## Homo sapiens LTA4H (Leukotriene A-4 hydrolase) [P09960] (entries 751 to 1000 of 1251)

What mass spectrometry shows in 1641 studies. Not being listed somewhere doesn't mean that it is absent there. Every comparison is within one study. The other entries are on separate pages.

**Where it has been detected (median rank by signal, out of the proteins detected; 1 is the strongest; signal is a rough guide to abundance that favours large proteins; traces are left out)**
colorectal adenoma; rank 1100 of 5200 (2 studies, 780 to 1500)
MKL-1 cells (Homo sapiens with Merkel cell polyomavirus); rank 1000 of 3900 (1 study)
iPSC-derived podocytes; rank 930 of 3400 (1 study)
iPSC-derived neural stem cells; rank 620 of 1500 (1 study)
mature scar; rank 600 of 1400 (1 study)
meninges; rank 850 of 2800 (2 studies, 600 to 1100)
appendix; rank 730 of 2000 (1 study)
prostate cancer cells; rank 1400 of 7100 (3 studies, 240 to 1400)
sperm; rank 830 of 2600 (9 studies, middle half 760 to 1200)
BT40 cells; rank 1100 of 4600 (1 study)
hepatic stellate cells; rank 1300 of 6400 (1 study)
NLF cells; rank 990 of 3600 (1 study)
small intestine epithelium; rank 490 of 890 (1 study)
ileal surface epithelium; rank 540 of 1100 (1 study)
NCI-H23 cells; rank 1200 of 5400 (2 studies, 640 to 1800)
sweat; rank 510 of 920 (2 studies)
seminal vesicle; rank 720 of 1800 (1 study)
blood serum; rank 500 of 890 (2 studies, 260 to 740)
abdominal aorta; rank 410 of 600 (1 study)
C1R cells; rank 800 of 2200 (1 study)
iPSC-derived astrocytes; rank 1400 of 6800 (4 studies, 410 to 2100)
HEK293T cells (Homo sapiens with Human immunodeficiency virus 2); rank 480 of 810 (1 study)
diffuse intrinsic pontine glioma cells; rank 870 of 2600 (1 study)
WM-266-4 cells; rank 850 of 2500 (1 study)
imBMEP-A cells; rank 1000 of 3500 (1 study)
PANC-1 and stellate cell co-culture; rank 800 of 2200 (1 study)
BE(2)-C cells; rank 1300 of 5400 (2 studies, 700 to 1900)
dental plaque (microbial community with Homo sapiens); rank 880 of 2500 (1 study)
brain; rank 1200 of 4700 (5 studies, 460 to 1400)
astrocytes; rank 1100 of 4000 (3 studies, 760 to 1400)
platelets; rank 1000 of 3300 (6 studies, 900 to 1300)
interventricular septum; rank 1300 of 5400 (1 study)
cardiac microtissue; rank 1000 of 3300 (1 study)
Caki-1 cells; rank 840 of 2200 (3 studies, 620 to 1200)
occipital cortex; rank 1100 of 3800 (1 study)
CA1 region of hippocampus; rank 1300 of 5300 (1 study)
perirhinal cortex; rank 1300 of 4900 (1 study)
bone marrow leukemic blasts; rank 840 of 2200 (1 study)
kidney tubules; rank 1300 of 5000 (1 study)
bronchoalveolar lavage fluid (Homo sapiens with Severe acute respiratory syndrome coronavirus 2); rank 490 of 720 (1 study)
oral squamous cell carcinoma; rank 1200 of 4600 (1 study)
OMM2.5 cells; rank 1100 of 3400 (1 study)
seminal plasma; rank 510 of 780 (1 study)
endometrial stromal cells; rank 650 of 1300 (1 study)
NBL-S cells; rank 1200 of 3900 (1 study)
UPMM2 cells; rank 1000 of 3000 (1 study)
transplanted colon organoids; rank 1300 of 4700 (1 study)
infected red blood cells (Plasmodium falciparum with Homo sapiens); rank 810 of 1900 (1 study)
amnion; rank 850 of 2100 (1 study)
T24 cells; rank 1000 of 3000 (3 studies, 770 to 1400)
HEK293T cells (Homo sapiens with Human immunodeficiency virus 1); rank 520 of 800 (1 study)
NCI-H1650 cells; rank 1100 of 3300 (1 study)
kidney organoids; rank 1200 of 3800 (2 studies, 1100 to 1200)
entorhinal cortex; rank 1300 of 4800 (1 study)
temporal lobe; rank 1200 of 3800 (1 study)
H226 cells; rank 1100 of 3100 (1 study)
heart; rank 1000 of 2800 (5 studies, 650 to 1400)
fibroblasts; rank 1400 of 5700 (6 studies, 490 to 2100)
hematopoietic stem cells; rank 1100 of 3500 (1 study)
cardiac organoids; rank 1400 of 5200 (2 studies, 1000 to 1800)
right atrial appendage; rank 1200 of 3900 (1 study)
A375R cells; rank 1500 of 5600 (1 study)
glomerulus; rank 850 of 1800 (4 studies, 530 to 1200)
iPSC-derived dopaminergic neurons; rank 1800 of 8800 (1 study)
UPMM3 cells; rank 1100 of 3200 (1 study)
high-grade glioma; rank 1200 of 3500 (2 studies, 1000 to 1300)
oocytes; rank 880 of 1900 (1 study)
MCF7-TR cells; rank 730 of 1300 (1 study)
iPSC-derived neural stem cells (Homo sapiens with Zika virus); rank 790 of 1500 (1 study)
tubulointerstitium; rank 730 of 1300 (1 study)
ReN-derived astrocytes; rank 1000 of 2300 (1 study)
MV4-11 cells; rank 1700 of 6700 (5 studies, 1500 to 3900)
melanoma tumor; rank 1100 of 2700 (1 study)
TIG-3 cells; rank 1700 of 6700 (1 study)
prostate tumor xenograft; rank 810 of 1500 (1 study)
blood platelets; rank 920 of 1900 (3 studies, 920 to 1300)
duodenum; rank 770 of 1300 (2 studies, 640 to 910)
adipose tissue mast cells; rank 1200 of 3000 (1 study)
LN-18 cells; rank 1000 of 2300 (1 study)
OCI cells; rank 1200 of 2900 (1 study)
semen; rank 920 of 1800 (1 study)
differentiated SH-SY5Y cells; rank 790 of 1300 (1 study)
SNU-475 cells; rank 700 of 1000 (1 study)
myocardium; rank 1200 of 2800 (1 study)
H1975 cells; rank 1200 of 3000 (1 study)
skin mast cells; rank 1200 of 2900 (1 study)
786-O cells; rank 900 of 1600 (3 studies, 120 to 1400)
parietal cortex; rank 1400 of 3700 (1 study)
U-87 MG cells; rank 1600 of 5200 (4 studies, 1200 to 2000)
CuFi-5 cells; rank 1400 of 3700 (1 study)
intestine; rank 1100 of 2400 (2 studies, 810 to 1400)
451Lu cells; rank 1400 of 4000 (1 study)
Huh-7 Lunet cells; rank 1200 of 2700 (1 study)
induced hepatocytes; rank 1800 of 5900 (1 study)
patient-derived glioblastoma cells; rank 1500 of 4100 (1 study)
SK-MEL-239 cells; rank 1600 of 4700 (1 study)
HCT-15 cells; rank 1800 of 5900 (2 studies, 1100 to 2400)
outer annulus fibrosus; rank 900 of 1500 (1 study)
aortic smooth muscle cells; rank 1700 of 5300 (1 study)
3D intestinal model (Homo sapiens with Entamoeba histolytica); rank 840 of 1200 (1 study)
frontal lobe; rank 1300 of 3000 (1 study)
HK-2 cells; rank 1600 of 4600 (2 studies, 1600 to 1700)
amygdala; rank 1000 of 1700 (1 study)
motor cortex; rank 1300 of 3000 (1 study)
placenta; rank 1100 of 2100 (2 studies, 830 to 1400)
pancreatic ductal adenocarcinoma cells; rank 930 of 1400 (1 study)
temporal artery; rank 1600 of 4200 (1 study)
ventricular zone; rank 1300 of 2600 (1 study)
middle temporal gyrus; rank 1400 of 3200 (1 study)
VM-Cub-1 cells; rank 1300 of 2400 (1 study)
HSMM-C3 cells; rank 1700 of 4100 (1 study)
HFF cells infected with parasites (Toxoplasma gondii with Homo sapiens); rank 1700 of 4000 (1 study)
gastric tumor stroma; rank 1100 of 1500 (1 study)
PEO1 cells; rank 2200 of 6300 (1 study)
sensorimotor cortex; rank 1600 of 3200 (1 study)
HMC3 cells; rank 2500 of 8100 (2 studies, 1300 to 3600)
prostate tumor orthograft (Homo sapiens with Mus musculus); rank 1500 of 3100 (1 study)
RH36 cells; rank 1800 of 4300 (1 study)
myotubes; rank 1400 of 2500 (3 studies, 620 to 1400)
adipose-derived stem cells; rank 1600 of 3100 (1 study)
proximal tubular epithelial cells; rank 2300 of 6400 (1 study)
occipital artery; rank 1900 of 4200 (1 study)
iPSC-derived cardioids; rank 2000 of 4600 (1 study)
bile duct; rank 2000 of 4600 (1 study)
Purkinje cells; rank 1800 of 3400 (1 study)
trigeminal ganglion; rank 1500 of 2300 (1 study)
placental villi (Homo sapiens with Zika virus); rank 1800 of 3200 (1 study)
OV231 cells; rank 2700 of 7200 (1 study)
placental villi; rank 1900 of 3200 (1 study)
HSC-6 cells; rank 1900 of 3200 (1 study)
N/TERT-1 keratinocytes; rank 2900 of 6900 (1 study)
VL-17A cells; rank 2900 of 6100 (1 study)
skin-derived mast cells; rank 2400 of 4100 (1 study)
SCC-25 cells; rank 2200 of 3300 (1 study)

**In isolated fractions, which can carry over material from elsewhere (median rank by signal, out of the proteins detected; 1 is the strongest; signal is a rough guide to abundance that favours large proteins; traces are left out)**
LS1034 cells, culture medium; rank 60 of 5700 (1 study)
neutrophils, cytosol; rank 38 of 980 (2 studies, 36 to 41)
bronchoalveolar lavage fluid, depleted of abundant proteins; rank 46 of 1200 (2 studies, 38 to 54)
lung cancer cell lines, culture medium; rank 90 of 4100 (1 study)
neutrophils, neutrophil extracellular traps; rank 19 of 160 (1 study)
pancreatic ductal adenocarcinoma cells, secretome; rank 91 of 3100 (1 study)
HEK293 cells, cytosol; rank 110 of 3500 (1 study)
lung, soluble fraction; rank 110 of 2300 (1 study)
colorectal cancer cell lines, culture medium; rank 140 of 4100 (1 study)
retina, lysis buffer extract; rank 160 of 4400 (1 study)
HCT116 cells, cytoplasm; rank 130 of 3000 (2 studies)
MDA-MB-231 cells, culture medium; rank 120 of 2300 (4 studies, 59 to 430)
HEK293 cells, soluble fraction; rank 160 of 4300 (1 study)
blood, depleted of abundant proteins; rank 65 of 710 (1 study)
HPDE H6c7 cells, culture medium; rank 56 of 510 (1 study)
fibroblasts, cytosol (Homo sapiens with Murine respirovirus); rank 190 of 5900 (1 study)
SUIT-2 cells, culture medium; rank 110 of 1900 (1 study)
fibroblasts, cytosol; rank 200 of 6100 (1 study)
leukocyte- and platelet-rich fibrin, culture medium; rank 76 of 900 (1 study)
activated naive B cells, cytoplasm; rank 60 of 560 (1 study)
H522 cells, culture medium; rank 92 of 1300 (1 study)
RKO cells, culture medium; rank 130 of 2200 (1 study)
A431 cells, culture medium; rank 92 of 1100 (1 study)
HNSCC cell lines, culture medium; rank 160 of 3000 (1 study)
MDA-MB-231 cells, sheddome supernatant; rank 130 of 2100 (1 study)
HCT116 cells, culture medium; rank 140 of 2400 (2 studies, 120 to 160)
C-33 A cells, cytoplasm; rank 140 of 2300 (1 study)
HaCaT cells, culture medium; rank 88 of 890 (2 studies, 85 to 92)
MHCC97L cells, culture medium; rank 100 of 1100 (1 study)
cancer-associated fibroblasts, culture medium; rank 210 of 4100 (1 study)
LoVo cells, culture medium; rank 150 of 2100 (1 study)
SW480 cells, culture medium; rank 200 of 3700 (2 studies, 180 to 220)
angular gyrus, sarkosyl-insoluble fraction; rank 210 of 4000 (1 study)
MIA PaCa-2 cells, soluble fraction; rank 150 of 2000 (1 study)
DiFi cells, supermeres; rank 110 of 1100 (2 studies, 64 to 160)
HPDE cells, culture medium; rank 160 of 2000 (1 study)
pancreatic cancer cell lines, culture medium; rank 200 of 2900 (2 studies, 120 to 280)
monocyte-derived macrophages, culture medium; rank 120 of 930 (1 study)
HBEC34-KT cells, culture medium; rank 280 of 5000 (1 study)
HEK293 cells, culture medium; rank 170 of 1900 (2 studies, 78 to 270)
SiHa cells, cytoplasm; rank 190 of 2200 (1 study)
bronchial epithelial cells, mucus; rank 260 of 4000 (1 study)
H1703 cells, culture medium; rank 140 of 1100 (1 study)
HEK293F cells, cytoplasm; rank 310 of 5700 (1 study)
blood serum, depleted of abundant proteins; rank 140 of 1100 (2 studies, 99 to 180)
nasal epithelial cells, mucus; rank 260 of 4000 (1 study)
saliva, extracellular vesicles; rank 140 of 1100 (1 study)
A549 cells, culture medium; rank 230 of 2900 (2 studies, 200 to 260)
MDA-MB-468 cells, culture medium; rank 230 of 2400 (1 study)
MCF-7 cells, culture medium; rank 110 of 580 (1 study)
H2228 cells, culture medium; rank 170 of 1300 (1 study)
HUVEC, culture medium; rank 270 of 3100 (1 study)
wound fluid, peptide fraction (<30 kDa filtrate); rank 140 of 840 (1 study)
keratinocytes, culture medium; rank 200 of 1600 (1 study)
frontal cortex, high-speed pellet; rank 170 of 1100 (1 study)
retina, RIPA buffer extract; rank 340 of 4600 (1 study)
bronchial epithelial cells, apical secretome; rank 120 of 500 (1 study)
PANC-1 cells, culture medium; rank 250 of 2200 (2 studies, 220 to 280)
H3255 cells, culture medium; rank 160 of 840 (1 study)
H1975 cells, culture medium; rank 190 of 1200 (1 study)
hemodialysis filter membrane eluate, eluate; rank 180 of 1000 (1 study)
HEK293F cells, cytosol; rank 300 of 2900 (1 study)
H1650 cells, culture medium; rank 150 of 730 (1 study)
myotubes, culture medium; rank 280 of 2500 (1 study)
mesenchymal stromal cells, extracellular vesicles; rank 270 of 2200 (1 study)
SW1573 cells, culture medium; rank 180 of 970 (1 study)
spinal cord, synaptoneurosomes; rank 430 of 5500 (1 study)
KM12L4a cells, culture medium; rank 300 of 2700 (1 study)
U937 cells, culture medium; rank 260 of 2100 (1 study)
LoVo cells, extracellular vesicles; rank 260 of 2000 (1 study)
MDA-MB-231 cells, cytosol; rank 380 of 4200 (1 study)
Man-13 embryonic stem cells, culture medium; rank 280 of 2300 (1 study)
engineered vascular tissue, soluble extract; rank 530 of 8100 (1 study)
white matter, extracellular vesicles; rank 350 of 3500 (1 study)
brain microvascular endothelial cells, culture medium; rank 250 of 1700 (1 study)
appendix, lysosome-enriched fraction; rank 290 of 2100 (1 study)
MIA PaCa-2 cells, culture medium; rank 330 of 2600 (2 studies, 320 to 340)
COLO 205 cells, culture medium; rank 310 of 2200 (1 study)
Caco-2 cells, culture medium; rank 300 of 2100 (2 studies, 280 to 320)
3D bone model, culture medium; rank 320 of 2300 (1 study)
skin, cellular extract; rank 270 of 1500 (1 study)
PLB-985 cells, extracellular vesicles; rank 270 of 1500 (1 study)
SW480 cells, extracellular vesicles; rank 310 of 2000 (1 study)
adipocytes, culture medium; rank 280 of 1600 (1 study)
engineered vascular tissue, ECM-enriched extract (guanidine); rank 640 of 7800 (1 study)
MEG-01 cells, secretome; rank 350 of 2300 (1 study)
glioblastoma cells, culture medium; rank 350 of 2300 (2 studies, 200 to 510)
MCF-7 cells, extracellular vesicles; rank 350 of 2300 (2 studies, 260 to 440)
HS-5 cells, culture medium; rank 330 of 1900 (1 study)
HEK293T cells, culture medium; rank 300 of 1600 (1 study)
BEAS-2B cells, cytoplasm; rank 470 of 3800 (1 study)
induced pluripotent stem cells, culture medium; rank 300 of 1600 (1 study)
seminal plasma, extracellular vesicles; rank 370 of 2200 (1 study)
NCI-H358 tumoroids, extracellular matrix extract; rank 400 of 2500 (1 study)
hippocampus, lysis buffer extract; rank 520 of 4300 (1 study)
colorectal cancer organoids, culture medium; rank 490 of 3700 (1 study)
MCF10A cells, extracellular vesicles; rank 360 of 2100 (1 study)
RT4 cells, amyloid fraction; rank 290 of 1300 (1 study)
iPSC-derived astrocytes, culture medium; rank 460 of 3100 (1 study)
pancreatic cancer cell lines, cell surface; rank 480 of 3600 (1 study)
PLB-985 cells, extracellular vesicles (Homo sapiens with Aspergillus fumigatus); rank 320 of 1500 (1 study)
blood plasma, depleted of abundant proteins; rank 310 of 1400 (5 studies, 150 to 460)
Huh7 cells, cytoplasm; rank 630 of 5700 (1 study)
PC-3 cells, extracellular vesicles; rank 510 of 3600 (1 study)
AsPC-1 cells, culture medium; rank 310 of 1300 (1 study)
MDA-MB-231 cells, extracellular vesicles; rank 350 of 1600 (2 studies, 220 to 480)
HEK293T cells, FUS droplets; rank 420 of 2400 (1 study)
HEK293T cells, microsomes; rank 710 of 6400 (1 study)
LN-308 cells, culture medium; rank 290 of 1100 (1 study)
THP-1 macrophages, culture medium; rank 310 of 1200 (1 study)
pancreatic stellate cells, culture medium; rank 410 of 2100 (1 study)
aorta, anion exchange late peak; rank 370 of 1700 (1 study)
K562 cells, NP-40-soluble fraction; rank 670 of 5400 (1 study)
breast cancer cell lines, culture medium; rank 350 of 1500 (1 study)
dental pulp stem cells, culture medium; rank 450 of 2300 (1 study)
fibroblasts, culture medium; rank 340 of 1300 (1 study)